# CYP83A1 – Cytochrome P450 83A1 in Arabidopsis thaliana [P48421]

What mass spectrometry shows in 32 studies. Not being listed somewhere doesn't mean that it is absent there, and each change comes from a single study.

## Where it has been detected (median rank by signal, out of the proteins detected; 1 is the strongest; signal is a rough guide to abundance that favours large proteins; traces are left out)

  leaf	rank 1100 of 3100 (7 studies, 820 to 2000)
  shoot	rank 1300 of 4400 (5 studies, 1200 to 2000)
  whole plant	rank 1500 of 4600 (5 studies, 820 to 3700)
  rosette	rank 1600 of 4600 (2 studies, 1300 to 1900)
  root	rank 2100 of 6600 (5 studies, 920 to 4500)
  seedling	rank 1700 of 4100 (8 studies, middle half 1200 to 2200)
  leaf epidermis	rank 2300 of 3700 (1 study)

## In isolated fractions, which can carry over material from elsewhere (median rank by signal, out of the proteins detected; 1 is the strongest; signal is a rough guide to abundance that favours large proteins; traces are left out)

  leaf, membranes	rank 150 of 1500 (1 study)
  chloroplasts	rank 600 of 3700 (1 study)

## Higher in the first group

  leaves of 5-week-old Arabidopsis thaliana Col-0 plants | 8 h high light vs normal light | 2.2× (n=4)
  roots of 14-day-old Arabidopsis thaliana seedlings grown on MS Gelzan plates | proUBQ10::sfGFP-MfnG (OMY-producing) vs wild type | 1.7× (n=3)

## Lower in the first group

  roots of 15-day-old Arabidopsis thaliana seedlings | ctu2 mutant vs wild type | 1.5× (n=6)
  10-day-old Arabidopsis thaliana Col-0 seedlings grown in liquid culture | flg22 (16 h) vs untreated | 1.7× (n=3)
  seedlings of Arabidopsis thaliana Col-0 | 150 mM NaCl for 2 days vs untreated, in Col-0 | 1.8× (n=3)
  15-day-old Arabidopsis thaliana Col-0 seedlings grown on MS agar with 1% sucrose | cycloheximide (24 h) vs no cycloheximide (24 h), wild type | 2.3× (n=5)
  Arabidopsis thaliana Col-0 plants | carbon starvation vs control with carbon | 17× (n=4)
  Arabidopsis thaliana plants | carbon starvation vs control with carbon, in atg5 knockout | 2.1× (n=4)
  Arabidopsis thaliana plants | carbon starvation vs control with carbon, in atg7 knockout | 4.3× (n=4)
  Arabidopsis thaliana plants | nitrogen starvation vs control with nitrogen, in atg7 knockout | 2.2× (n=4)
  Arabidopsis thaliana plants | carbon starvation vs control with carbon, in atg8 nine-gene mutant | 3.8× (n=4)

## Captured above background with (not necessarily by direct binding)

  anti-GFP pull-downs from three-week-old Arabidopsis thaliana plants | SWP73A-YFP pull-down vs YFP-only control | 2.7× (n=6)
  anti-GFP pull-downs from three-week-old Arabidopsis thaliana plants | SWP73B-YFP pull-down vs YFP-only control | 2.8× (n=6)
  anti-GFP pull-downs from three-week-old Arabidopsis thaliana plants | SWI3D-YFP pull-down vs YFP-only control | 4.7× (n=3)
  streptavidin pull-downs from 7-day-old Arabidopsis thaliana seedlings expressing TurboID-Venus-ROP6 vs streptavidin pull-downs from 7-day-old Arabidopsis thaliana seedlings expressing TurboID-YFP | TurboID-ROP6 pull-down vs TurboID-YFP alone, both IAA-treated | 4.9× (n=3)